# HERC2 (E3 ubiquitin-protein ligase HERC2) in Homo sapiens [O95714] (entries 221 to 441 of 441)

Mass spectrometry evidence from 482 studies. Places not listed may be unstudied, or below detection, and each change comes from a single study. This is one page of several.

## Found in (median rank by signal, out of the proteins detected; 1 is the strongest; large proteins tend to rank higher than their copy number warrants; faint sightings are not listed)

- T2 cells  rank 2900 of 4700 (1 study)
- AsPC-1 cells  rank 3500 of 6700 (1 study)
- HEK293T cells  rank 3500 of 6700 (24 studies, middle half 2000 to 3700)
- PNT1A cells  rank 3100 of 5300 (1 study)
- A549 cells (Homo sapiens with Influenza B virus)  rank 3100 of 5300 (1 study)
- glioblastoma cells  rank 4000 of 8700 (2 studies, 2300 to 5700)
- UM-UC-3 cells  rank 3100 of 5200 (1 study)
- SW620 cells  rank 3700 of 7300 (2 studies, 3700 to 3800)
- liver sinusoidal endothelial cells  rank 3600 of 6800 (1 study)
- LX-2 cells  rank 3800 of 7300 (2 studies, 2600 to 5000)
- Merkel cell carcinoma xenograft tumor (Homo sapiens with Mus musculus)  rank 4600 of 11000 (1 study)
- KM12 cells  rank 3600 of 6700 (1 study)
- KM12SM cells  rank 3600 of 6700 (1 study)
- Jurkat cells  rank 3900 of 7600 (6 studies, 340 to 5000)
- iPSC-derived macrophages  rank 4300 of 9100 (1 study)
- HT-29 cells  rank 4100 of 8300 (4 studies, 1200 to 4700)
- KM12C cells  rank 3700 of 6800 (1 study)
- A549 cells (Homo sapiens with Severe acute respiratory syndrome coronavirus 2)  rank 3500 of 6000 (2 studies, 2900 to 4100)
- hepatic stellate cells  rank 3600 of 6400 (1 study)
- Panc 10.05 cells  rank 3300 of 5500 (1 study)
- liver  rank 3700 of 6700 (2 studies, 3600 to 3700)
- CD4+ T cells  rank 4000 of 7700 (1 study)
- interventricular septum  rank 3400 of 5400 (1 study)
- iPSC-derived astrocytes (Homo sapiens with JC polyomavirus)  rank 4000 of 7600 (1 study)
- bone marrow plasma cells  rank 3600 of 5900 (1 study)
- PSN1 cells  rank 4400 of 8900 (1 study)
- HAP1 cells  rank 3900 of 7100 (9 studies, middle half 2200 to 4000)
- colon cancer cells  rank 3600 of 6100 (1 study)
- lung  rank 4600 of 9800 (2 studies)
- melanoma cells  rank 4000 of 7400 (1 study)
- medulloblastoma  rank 4100 of 7700 (2 studies, 3400 to 4800)
- HEK293 Flp-In cells  rank 4300 of 8400 (1 study)
- H9 embryonic stem cells  rank 3200 of 4600 (1 study)
- PANC-1 cells  rank 4000 of 7200 (4 studies, 2200 to 5400)
- BE(2)-C cells  rank 4100 of 7400 (1 study)
- MelJuSo cells  rank 3900 of 6700 (1 study)
- colorectal cancer organoids  rank 3700 of 6200 (1 study)
- AML cells  rank 3600 of 5700 (1 study)
- dermal microvascular endothelial cells  rank 3900 of 6700 (2 studies, 3400 to 4400)
- A549 cells (Homo sapiens with Human adenovirus C serotype 5)  rank 3600 of 5600 (1 study)
- head and neck squamous cell carcinoma tumor  rank 4600 of 9200 (1 study)
- gastric cancer cell lines  rank 4200 of 7500 (1 study)
- QBI-293 cells  rank 4000 of 7000 (1 study)
- CaOV3 cells  rank 3400 of 5000 (1 study)
- iPSC-derived dopaminergic neurons  rank 4600 of 8800 (1 study)
- EBC-1 cells  rank 4100 of 7100 (1 study)
- HEK293T cells (Homo sapiens with Severe acute respiratory syndrome coronavirus 2)  rank 3600 of 5200 (1 study)
- colon organoids  rank 3600 of 5400 (2 studies, 2100 to 5100)
- iPSC-derived neurons  rank 4100 of 6900 (5 studies, 2900 to 4700)
- U1 cells (Homo sapiens with Human immunodeficiency virus 1)  rank 4000 of 6400 (1 study)
- HMC3 cells  rank 4500 of 8100 (2 studies, 3900 to 5000)
- HFFF-TERT fibroblasts (Homo sapiens with human cytomegalovirus)  rank 3800 of 5800 (1 study)
- EA.hy926 cells  rank 4400 of 7900 (2 studies, 4200 to 4700)
- HUVEC  rank 4500 of 7900 (2 studies, 4400 to 4600)
- MD55A3 cells  rank 4400 of 7700 (1 study)
- iPSC-derived cardiomyocytes  rank 5300 of 11000 (1 study)
- ovarian tumor  rank 4600 of 8100 (2 studies, 4100 to 5100)
- NCI-H660 cells  rank 5000 of 9500 (1 study)
- colon goblet cells  rank 4200 of 6800 (1 study)
- retinal pigment epithelium  rank 4300 of 7100 (1 study)
- T-ALL cells  rank 4400 of 7500 (1 study)
- SK-MEL-147 cells  rank 4600 of 8000 (1 study)
- SKOV3-IP1 cells  rank 4100 of 6300 (1 study)
- sperm  rank 4300 of 6800 (2 studies, 3000 to 5600)
- brain microvascular endothelial cells  rank 4200 of 6300 (2 studies, 3100 to 5300)
- adrenal gland  rank 4400 of 6900 (2 studies, 4000 to 4900)
- umbilical vein endothelial cells  rank 4300 of 6500 (1 study)
- iPSC-derived midbrain progenitor cells  rank 4400 of 6700 (1 study)
- medulloblastoma tumor  rank 4900 of 8300 (1 study)
- VCaP cells  rank 4500 of 7100 (1 study)
- MEG-01 cells  rank 4600 of 7300 (2 studies, 4300 to 4900)
- SW1463 cells  rank 5000 of 8600 (1 study)
- synovial membrane  rank 4600 of 7000 (1 study)
- H441 cells  rank 4900 of 7700 (2 studies, 4700 to 5000)
- H460 cells  rank 4500 of 6500 (1 study)
- breast tumor  rank 4500 of 6700 (1 study)
- LNCaP AI cells  rank 4500 of 6700 (1 study)
- SK-MEL-2 cells  rank 5000 of 8000 (1 study)
- iPSC-derived endothelial cells  rank 4600 of 6700 (1 study)
- A2780 cells  rank 4800 of 7600 (2 studies, 4500 to 5200)
- BJ-5ta cells  rank 4500 of 6400 (1 study)
- pancreatic neuroendocrine neoplasm  rank 4800 of 7000 (1 study)
- colorectal tumor  rank 5800 of 10000 (1 study)
- OPM-2 cells  rank 5200 of 8100 (1 study)
- prostate cancer cells  rank 5700 of 9600 (1 study)
- BLM cells  rank 5100 of 7700 (1 study)
- NCI-H1975 cells  rank 5200 of 7900 (1 study)
- LP-1 cells  rank 5400 of 8100 (1 study)
- A431 cells  rank 5400 of 8000 (2 studies, 5400 to 5500)

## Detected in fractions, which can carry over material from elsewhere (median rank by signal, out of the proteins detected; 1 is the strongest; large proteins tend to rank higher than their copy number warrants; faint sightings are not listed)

- HEK293T cells, REEP5-positive ER membrane vesicles  rank 170 of 3700 (1 study)
- HEK293T cells, SEC61b-positive ER membrane vesicles  rank 210 of 1700 (1 study)
- HEK293T cells, microsomes  rank 530 of 6400 (1 study)
- PC-3 cells, membranes  rank 470 of 4600 (1 study)
- H1299 cells, nuclear inclusions  rank 460 of 3300 (1 study)
- HepG2 cells, mitochondria  rank 340 of 1700 (1 study)
- metastatic melanoma tissue, extracellular vesicles  rank 730 of 6000 (1 study)
- Huh7 cells, cytoplasm  rank 770 of 5700 (1 study)
- HEK293T cells, extracellular vesicles  rank 760 of 4200 (1 study)
- fibroblasts, organelles (Homo sapiens with Murine respirovirus)  rank 1000 of 6700 (1 study)
- fibroblasts, organelles  rank 1000 of 6700 (1 study)
- A549 cells, early endosomes (Homo sapiens with Influenza A virus)  rank 1200 of 7400 (1 study)
- fibroblasts, cytosol (Homo sapiens with Murine respirovirus)  rank 1100 of 5900 (1 study)
- HEK293 cells, polysome fractions 9-10  rank 790 of 2900 (1 study)
- fibroblasts, cytosol  rank 1200 of 6100 (1 study)
- A549 cells, late endosomes (Homo sapiens with Influenza A virus)  rank 1700 of 7200 (1 study)
- K562 cells, NP-40-soluble fraction  rank 1500 of 5400 (1 study)
- angular gyrus, sarkosyl-insoluble fraction  rank 2100 of 7500 (1 study)

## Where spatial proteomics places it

- Golgi apparatus, including endosome and lysosome (UniProt gives cytoplasm and cytoskeleton)  HCC827 cells, MCF7 cells, NCI-H322 cells, U251 cells

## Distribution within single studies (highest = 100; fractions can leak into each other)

- SET-2 cells 100, OCI-AML3 cells 94, UT-7 cells 88, OCI-AML2 cells 84, down to HL-60 cells 20
- PANC-1 cells 100, SW1990 cells 87, MIA PaCa-2 cells 59, AsPC-1 cells 47, down to HPAC cells 23
- fractions of HEK293T cells: REEP5-positive ER membrane vesicles 100, microsomes 30, whole 12
- fractions of HEK293T cells: SEC61b-positive ER membrane vesicles 100, microsomes 54, whole 19
- fractions of MDA-MB-231 cells: small extracellular vesicles 100, blebbisomes 32, large extracellular vesicles 27, motile vesicles 22

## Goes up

- human 22Rv1 prostate cancer cells; long-term zinc treatment vs untreated: 3× (n=3)
- human A549 lung carcinoma cells; PRDX6 knockdown vs control siRNA, both with 4 Gy ionizing radiation: quantified only in PRDX6 KD + radiation (n=3)
- primary B cells isolated from human peripheral blood and cultured; EBV infection (4 days) vs uninfected: 1.7× (n=3)
- primary B cells isolated from human peripheral blood and cultured; EBV infection (7 days) vs uninfected: 1.5× (n=3)
- human HFF-1 foreskin fibroblasts; HCMV infection (72 h) vs mock, in wild-type cells: 2× (n=4)
- human induced pluripotent stem cells 201B7 vs human dermal fibroblasts HDF1388 in culture; iPSC 201B7 vs parental dermal fibroblasts: 2.4× (n=3)
- human NGN3-inducible iPSC-derived neurons (NGN3m line) differentiated in culture; day 5 vs day 3 of doxycycline-induced NGN3 differentiation: 1.5× (n=3)
- left ventricular myocardial tissue of human adults; aortic valve stenosis vs mitral valve regurgitation: 2.7× (n=17)
- human MHH-ES-1 Ewing sarcoma cells with doxycycline-inducible EWSR1-FLI1 shRNA; doxycycline-induced EWSR1-FLI1 knockdown vs untreated: 1.5× (n=3)
- human PC3 prostate cancer cells vs human RWPE-1 benign prostate epithelial cells; PC3 prostate cancer cells vs benign RWPE-1 cells, both in MEM: 2× (n=3)
- human SH-SY5Y neuroblastoma cells; retinoic acid in 10% FBS for 6 days vs undifferentiated: 2.1× (n=3)
- human SH-SY5Y neuroblastoma cells; retinoic acid then retinoic acid plus TPA in 10% FBS for 6 days vs undifferentiated: 2× (n=3)

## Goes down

- human A375 melanoma cells; CR-1-31-B (10 nM, 36 h) vs DMSO: 1.9× (n=4)
- BRAF-inhibitor-resistant human A375R melanoma cells selected with PLX4032; CR-1-31-B (10 nM, 36 h) vs DMSO: 1.8× (n=4)
- human A549-ACE2 cells; tubercidin vs DMSO, SARS-CoV infected: quantified only in SARS-CoV DMSO (n=4)
- human A549-ACE2 cells; tubercidin vs DMSO, SARS-CoV-2 infected: quantified only in SARS-CoV-2 DMSO (n=4)
- human cerebral organoids derived from stem cells; day 25 vs day 0 of differentiation: 1.3× (n=4)
- 10-week cortical organoids differentiated from human induced pluripotent stem cells vs human induced pluripotent stem cells (UCLiOO017-A-1 line); cortical organoids (IDMA medium) vs undifferentiated iPSCs: 1.6× (n=3)
- 10-week cortical organoids differentiated from human induced pluripotent stem cells vs human induced pluripotent stem cells (UCLiOO017-A-1 line); cortical organoids (BrainPhys medium) vs undifferentiated iPSCs: 1.8× (n=3)
- embryoid bodies differentiated from human H9 embryonic stem cells vs human H9 embryonic stem cells; embryoid body differentiation vs undifferentiated stem cells: 1.4× (n=3)
- embryoid bodies differentiated from human HS980 embryonic stem cells vs human HS980 embryonic stem cells; embryoid body differentiation vs undifferentiated stem cells: 1.3× (n=3)
- patient-derived GNS166 glioma stem cells cultured as adherent neural stem cell cultures; 5 µM FRB44 vs untreated: 1.7× (n=4)
- patient-derived GNS166 glioma stem cells cultured as adherent neural stem cell cultures; 5 µM FRB56 vs untreated: 1.6× (n=4)
- human HCT116 cells; indisulam (24 h) vs DMSO: 1.7× (n=6)
- human FreeStyle 293-F (HEK293) suspension cells; AAV5 triple transfection (72 h) vs mock transfection: 2.7× (n=3)
- human HEK-293 cells with a doxycycline-inducible GFP-TDP-43 wild type transgene; doxycycline induction of GFP-TDP-43 wild type vs uninduced: 1.7× (n=4)
- human HEK293 wild-type cells; hypoxia (1% O2, 1 week) vs normoxia (21% O2): 1.7× (n=3)
- proliferative early-passage human IMR90 lung fibroblasts; DMAG-17 (3 days) vs untreated: 2.3× (n=3)
- induced hepatocytes differentiated from human iPSCs in culture vs human induced pluripotent stem cells; induced hepatocytes vs iPSCs, both control: 1.7× (n=5)
- H9 human embryonic stem cells differentiating into induced neurons by NGN2 induction; day 1 vs day 0 of neuronal differentiation: 1.6× (n=2)
- H9 human embryonic stem cells differentiating into induced neurons by NGN2 induction; day 2 vs day 0 of neuronal differentiation: 1.7× (n=2)
- H9 human embryonic stem cells differentiating into induced neurons by NGN2 induction; day 4 vs day 0 of neuronal differentiation: 2× (n=2)
- H9 human embryonic stem cells differentiating into induced neurons by NGN2 induction; day 6 vs day 0 of neuronal differentiation: 2.1× (n=2); this study has 3 more such comparisons
- human Ff-I01 iPSCs differentiated into hepatocyte-like cells in 2D culture; day 4 of differentiation vs day 0 iPSCs: 1.8× (n=2)
- human Ff-I01 iPSCs differentiated into hepatocyte-like cells in 2D culture; day 7 of differentiation vs day 0 iPSCs: 2.1× (n=3)
- human Ff-I01 iPSCs differentiated into hepatocyte-like cells in 2D culture; day 9 of differentiation vs day 0 iPSCs: 1.8× (n=3)
- human Ff-I01 iPSCs differentiated into hepatocyte-like cells in 2D culture; day 11 of differentiation vs day 0 iPSCs: 1.7× (n=3)
- human Ff-I01 iPSCs differentiated into hepatocyte-like cells in 2D culture; day 13 of differentiation vs day 0 iPSCs: 1.7× (n=3)
- human JeKo-1 mantle cell lymphoma cells with CRISPR activation; CTL019 CAR-T cells (3 days) vs no CAR-T cells, non-targeting control: 1.6× (n=3)
- liver tissue from patients with hepatocellular carcinoma; hepatocellular carcinoma tumor vs adjacent non-tumor tissue: 3.7× (n=124)
- human MCF-7 breast cancer cells FACS-sorted from 3D spheroids; co-culture with neural progenitor cells vs spheroids alone: 1.4× (n=4)
- human PaTu-8902 pancreatic cancer cells; 500 nM brequinar (7 days) vs DMSO: 1.4× (n=3)
- human PaTu-8902 pancreatic cancer cells; 5 uM brequinar (7 days) vs DMSO: 1.6× (n=3)
- human THP-1 cells; Semliki Forest virus infection vs mock: 2.5× (n=4)

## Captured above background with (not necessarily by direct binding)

- anti-GFP pull-downs from human 293 cells; GFP-USP11(C318S) pull-down vs GFP alone: quantified only in USP11 C318S (n=3)
- anti-FLAG pull-downs from human BT-12 atypical teratoid rhabdoid tumor cells; 3xFLAG-AMBRA1 pull-down vs 3xFLAG alone: quantified only in BT12 AMBRA1 (n=5)
- anti-V5 pull-downs from human COV318 ovarian cancer cells; V5-CT45 pull-down vs V5 alone: quantified only in COV318 V5-CT45 (n=3)
- GFP pull-downs from human cells; full-length MKLP2-GFP pull-down vs GFP alone: quantified only in MKLP2 full-length (n=3)
- anti-HA affinity purifications from human cells stably expressing HA-tagged constructs; C-terminally tagged ULK1 pull-down vs HA-miniTURBO-GFP: 6.2× (n=3)
- streptavidin pull-downs from human cells expressing miniTurbo-OPTN-GFP; biotin labeling vs no biotin, both after bafilomycin A1 pretreatment: 6.4× (n=4)
- anti-ARID1A co-immunoprecipitations from human HBLAK urothelial cells; ARID1A antibody pull-down vs IgG control: quantified only in ARID1A IP (n=3)
- streptavidin pull-downs from human HCT116 cells; RPN11-tag pull-down vs untagged wild-type control, both crosslinked: 5.3× (n=2)
- streptavidin pull-downs from human HCT116 cells; RPN11-biotin pull-down vs untagged wild-type control, not crosslinked: 5.1× (n=2)
- GFP-Trap pull-downs from doxycycline-induced human Flp-In T-REx 293 cells; GFP-FIP200 pull-down vs GFP alone, complete medium: 120× (n=3)
- GFP-Trap pull-downs from doxycycline-induced human Flp-In T-REx 293 cells; GFP-FIP200 pull-down vs GFP alone, EBSS starvation for 2 h: 200× (n=3)
- streptavidin pull-downs of biotinylated proteins from human HEK293 cells; APEX2-CFTR WT pull-down vs non-transfected cells: quantified only in APEX2-CFTR WT (n=3)
- anti-GFP pull-downs from whole cell lysates of human HEK293 cells; STIM1-GFP pull-down vs GFP alone: quantified only in WCL STIM1-GFP (n=3)
- streptavidin pull-downs of biotin-labelled proteins from human HEK293 cells expressing mitochondrial matrix-targeted APEX2; MTS-APEX2 labelling pull-down vs negative control: quantified only in MTS-APEX2 (n=3)
- anti-Flag pull-downs from human HEK293 cells; Flag-ZUP1 wild type pull-down vs empty vector pull-down: quantified only in ZUP1 WT (n=4)
- anti-Flag pull-downs from human HEK293 cells; Flag-ZUP1 CA mutant pull-down vs empty vector pull-down: quantified only in ZUP1 CA (n=4)
- anti-HA pull-downs from human HEK293F cells transfected with MOF constructs; MOF WT pull-down vs empty vector: quantified only in MOF WT (n=3)
- anti-HA pull-downs from human HEK293F cells transfected with MOF constructs; MOF 3KR pull-down vs empty vector: quantified only in MOF 3KR (n=3)
- pull-downs from the cytoplasmic fraction of DSP-crosslinked human HEK293-F cells; anti-CCT3 IP vs mock IgG IP, cytoplasmic fraction: quantified only in cytoplasm CCT3 (n=4)
- anti-HA pull-downs from human HEK293T cells; HA-GABARAP-L2 S87/88A pull-down vs HA-only control: quantified only in S87/88A (n=3)
- streptavidin pull-downs from human HEK293T cells transiently expressing BirA* fusion proteins; BirA*-LSD1 pull-down vs BirA*-NLS: quantified only in LSD1 bait (n=3)
- Strep-Tactin pull-downs from human HEK293T whole cell extract; Strep-tagged ubiquitin pull-down vs empty beads: 210× (n=3)
- streptavidin pull-downs from human HEK293T cells; miniTurbo-CSNK1G1 (30 min biotin) vs miniTurbo-V5 alone (60 min biotin): quantified only in CK1γ1 bait (n=3)
- anti-GFP pull-downs from human HEK293T cells; ALMS1-sfGFP pull-down vs untagged control pull-down: 5.1× (n=7)
- anti-FLAG pull-downs from human HEK293T cells; FLAG-USP19 pull-down vs FLAG-MXRA8 pull-down: 19× (n=4)
- Strep-Tactin XT pull-downs from human HEK293T cell lysate; E6AP-Ub conjugate pull-down vs empty beads: quantified only in E6AP-Ub bait (n=3)
- Strep-Tactin XT pull-downs from human HEK293T cell lysate; E6AP-Ub conjugate pull-down vs ubiquitin bait pull-down: quantified only in E6AP-Ub bait (n=3)
- RNA-binding protein pull-downs from human Jurkat T cells co-incubated with EVs from RBE cells; EV RNA-tagged pull-down vs control, 3 h co-incubation: 7.7× (n=3)
- RNA-binding protein pull-downs from human Jurkat T cells co-incubated with EVs from RBE cells; EV RNA-tagged pull-down vs control, 5 h co-incubation: 9.9× (n=3)
- streptavidin pull-downs with biotinylated monobodies from human K562 cell lysate; AS25 monobody pull-down vs HA4 Y87A control monobody pull-down: 31× (n=3)
- anti-GFP pull-downs from human MDA-MB-231 breast cancer cells stably expressing GFP or GFP-PRICKLE1; GFP-PRICKLE1 pull-down vs GFP alone: quantified only in GFP-PRICKLE1 (n=2)
- anti-V5 pull-downs from human OVCAR5 ovarian cancer cells; V5-CT45 pull-down vs V5 alone: 16× (n=3)
- anti-immunoprecipitates from human Raji cells; anti-ZNF768 antibody pull-down vs anti-Pes1 control antibody pull-down: quantified only in Raji ZNF768 IP (n=3)
- StrepTactin pull-downs from in vitro translation reactions in rabbit reticulocyte lysate; TwinStrep-CCT3 pull-down vs mock translation: quantified only in CCT3 bait (n=3)
- StrepTactin pull-downs from in vitro translation reactions in rabbit reticulocyte lysate; TwinStrep-CCT3 vs 3xFLAG-CCT3, StrepTactin pull-downs: quantified only in CCT3 bait (n=3)
- StrepTactin pull-downs from in vitro translation reactions in rabbit reticulocyte lysate; TwinStrep-CCT4 pull-down vs mock translation: quantified only in CCT4 bait (n=3)
- StrepTactin pull-downs from in vitro translation reactions in rabbit reticulocyte lysate; TwinStrep-CCT5 pull-down vs mock translation: quantified only in CCT5 bait (n=3); this study has 2 more such comparisons
- anti-immunoprecipitates from human U2OS cells; anti-ZNF768 antibody pull-down vs anti-Pes1 control antibody pull-down: quantified only in U2OS ZNF768 IP (n=3)

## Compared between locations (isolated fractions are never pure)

- Homo sapiens; fibroblasts vs iPSCs: 1.7× lower (n=3)
- human HEK293T cells expressing cleavable epitope-tagged REEP5; microsomes vs cell lysate: 2.4× higher (n=3)
- human HEK293T cells expressing cleavable epitope-tagged SEC61b; microsomes vs cell lysate: 2.5× higher (n=3)
- Homo sapiens; hepatic stellate cells vs hepatocytes: 3.6× higher (n=3)
- Homo sapiens; liver sinusoidal endothelial cells vs hepatocytes: 3.2× higher (n=3)
- extracellular vesicles from human MDA-MB-231 breast cancer cells; MoVes vs small EVs: 4.4× lower (n=3)

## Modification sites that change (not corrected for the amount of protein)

- K3469 ubiquitination (GlyGly-Lys) (O95714): human A549-ACE2 cells; SARS-CoV-2 infection (24 h) vs mock: 1.6× higher (n=4)
- K990 ubiquitylation (GlyGly on lysine) (O95714): left atrial appendage tissue of patients undergoing cardiac valve surgery; atrial fibrillation vs sinus rhythm: 1.5× lower (n=3)
- S1577 phosphorylation (O95714): human HCT116 cells; Salmonella infection for 2 h vs 30 min: 1.6× higher (n=3)
- S1577 phosphorylation (O95714): human OVCAR5 ovarian cancer cells; cisplatin for 24 h vs untreated, V5 control cells: quantified only in V5 untreated (n=4)
- S1588 phosphorylation (O95714): human BL-2 Burkitt lymphoma cells; 30 min anti-IgM stimulation vs unstimulated, both with DMSO solvent: 1.7× higher (n=2)
- S1588 phosphorylation (O95714): human DLD-1 cells; 10% serum (10 min) vs untreated: 1.8× higher (n=4)
- S1588 phosphorylation (O95714): human skin-derived mast cells cultured from skin; SCF (30 min) vs untreated: quantified only in SCF 30 min (n=3)
- S1588 phosphorylation (O95714): human skin-derived mast cells cultured from foreskin tissue; SCF (30 min) vs untreated: quantified only in SCF 30 min (n=3)
- S1601 phosphorylation (O95714): human BL-2 Burkitt lymphoma cells; 30 min anti-IgM stimulation vs unstimulated, both with DMSO solvent: 2.6× higher (n=2)
- S1942 phosphorylation (O95714): human RPE1 epithelial cells; DYRK1B-SFB overexpression (doxycycline, 36 h) vs DYRK1B control line: 1.4× higher (n=2)
- S1942 and/or T1944 phosphorylation (O95714): human RPE-1 retinal pigment epithelial cells; kinase-dead DYRK1A(K188R)-SFB vs wild-type DYRK1A-SFB overexpression: 1.3× lower (n=4)
- S2454 phosphorylation (O95714): human cardiac myocytes (HCM) in culture; 10% serum (10 min) vs untreated: 2.4× lower (n=4)
- S2928 phosphorylation (O95714): human retinal pigment epithelial cells; okadaic acid vs untreated: 1.4× lower (n=3)
- S2928 phosphorylation (O95714): differentiated human SGBS adipocytes at day 12; 2 µM rosiglitazone vs solvent control: 4.9× higher (n=4)
- S3482 phosphorylation (O95714): human HaCaT cells; 10% serum (10 min) vs untreated: 4.1× higher (n=4)
- S3522 phosphorylation (O95714): human PANC-1 pancreatic carcinoma cells; vvDD-IL2 vaccinia virus infection vs mock: 2.6× higher (n=4)
- S368 phosphorylation (O95714): human BL-2 Burkitt lymphoma cells; 30 min anti-IgM stimulation vs unstimulated, both with DMSO solvent: 2.1× higher (n=2)
- S368 phosphorylation (O95714): human SW-480 colorectal adenocarcinoma cells; LB-100 (4 µM, 12 h) vs untreated: 1.8× higher (n=4)
- T3485 phosphorylation (O95714): human BT-474 cells; 10% serum (10 min) vs untreated: 4.1× higher (n=4)
- T3485 phosphorylation (O95714): human DLD-1 cells; 10% serum (10 min) vs untreated: 6× higher (n=4)